DG 22:6_22:6

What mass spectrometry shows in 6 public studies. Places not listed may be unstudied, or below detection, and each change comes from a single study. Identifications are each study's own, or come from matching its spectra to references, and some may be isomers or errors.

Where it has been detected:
* liver (Mus musculus): 3 studies
* feces (Mus musculus): 1 study
* liver tumor (Mus musculus): 1 study
* retina (Mus musculus): 1 study
* brain (Mus musculus): 1 study

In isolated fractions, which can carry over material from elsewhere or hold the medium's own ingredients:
* heart, mitochondria (Mus musculus): 1 study

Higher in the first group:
* liver of female fat-1 transgenic mice fed a high-fat diet; ethanol binge (5 g/kg, 9 h) vs saline, fat-1 mice on a high-fat diet: 2.5x (n=7)

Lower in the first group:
* liver of chow-fed mice; hepatocyte-specific Fitm2 knockout vs floxed control: 2.1x (n=5)